Title: PTP4A2 (Protein tyrosine phosphatase 4A2), Sus scrofa

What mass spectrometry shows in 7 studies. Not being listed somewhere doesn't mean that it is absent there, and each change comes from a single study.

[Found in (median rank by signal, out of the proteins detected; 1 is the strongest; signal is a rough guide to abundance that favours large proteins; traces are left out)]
- pancreas | rank 1700 of 6900 (1 study)
- pancreatic ductal organoids | rank 2500 of 8300 (1 study)
- left atrium | rank 2500 of 5200 (1 study)
- left ventricle | rank 2500 of 5000 (1 study)
- right atrium | rank 2700 of 5200 (1 study)
- right ventricle | rank 2900 of 5000 (1 study)
- caudate nucleus | rank 3100 of 5100 (1 study)
- cerebral cortex | rank 3100 of 4600 (1 study)
- longissimus dorsi muscle | rank 3500 of 5100 (1 study)

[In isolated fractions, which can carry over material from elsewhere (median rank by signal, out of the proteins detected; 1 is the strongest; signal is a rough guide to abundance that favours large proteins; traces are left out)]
- seminal plasma, extracellular vesicles | rank 430 of 1800 (1 study)

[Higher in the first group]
- longissimus dorsi muscle of large-body Lijiang pigs; 6 months vs 0 months old, large-body Lijiang pigs: 2.2× (n=3)
- longissimus dorsi muscle of small-body Lijiang pigs; 6 months vs 0 months old, small-body Lijiang pigs: 1.8× (n=3)

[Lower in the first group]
- skeletal muscle (tibialis cranialis) of 3.5-month-old pigs; Duchenne muscular dystrophy model (DMD exon 52 deletion) vs wild type: 1.8× (n=3)